# [Pyruvate dehydrogenase [acetyl-transferring]]-phosphatase 1, mitochondrial (pdp1), Danio rerio

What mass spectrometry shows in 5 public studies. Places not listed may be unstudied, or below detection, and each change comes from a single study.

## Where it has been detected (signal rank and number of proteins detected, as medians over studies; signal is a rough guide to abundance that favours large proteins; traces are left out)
ventricle — rank 820 of 5000 (1 study)
atrium — rank 1100 of 5300 (1 study)
liver — rank 1900 of 5200 (1 study)
embryo — rank 1700 of 3800 (1 study)
larval trunk — rank 3000 of 5700 (1 study)
PAC2 cells — rank 4000 of 6400 (1 study)

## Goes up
day 14 (stationary phase) vs day 8 (exponential phase) [zebrafish PAC2 embryonic cell line cultured cells]: 1.6× (n=4)
day 28 (late stationary phase) vs day 4 (early exponential phase) [zebrafish PAC2 embryonic cell line cultured cells]: 2× (n=3)